Igsf9 – Protein turtle homolog A in Mus musculus

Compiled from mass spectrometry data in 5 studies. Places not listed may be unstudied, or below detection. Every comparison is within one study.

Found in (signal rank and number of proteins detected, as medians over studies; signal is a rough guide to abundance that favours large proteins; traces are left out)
posterior presomitic mesoderm  no. 4100 of 7800 (1 study)
anterior presomitic mesoderm  no. 4200 of 7800 (1 study)
somites  no. 4300 of 7800 (1 study)
colon epithelial cells  no. 4700 of 6800 (1 study)

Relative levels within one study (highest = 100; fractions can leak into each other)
fractions of 4T1 cells: motile vesicles 100, small extracellular vesicles 51, blebbisomes 20, 2800 g pellet 11, down to large extracellular vesicles 9

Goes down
Ddx41 KI/KI knock-in vs wild type [retina of mice]: 1.7x (n=3)

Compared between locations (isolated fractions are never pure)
MoVes vs small EVs [extracellular vesicles from mouse 4T1 breast cancer cells]: 2.2x higher (n=3)
MoVes vs large EVs [extracellular vesicles from mouse 4T1 breast cancer cells]: 9.7x higher (n=3)

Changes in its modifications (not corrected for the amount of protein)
S809 phosphorylation (UID105534): 0.1 Gy X-rays vs unirradiated, 24 h after irradiation [mouse IB10 embryonic stem cells]: 1.7x higher (n=6)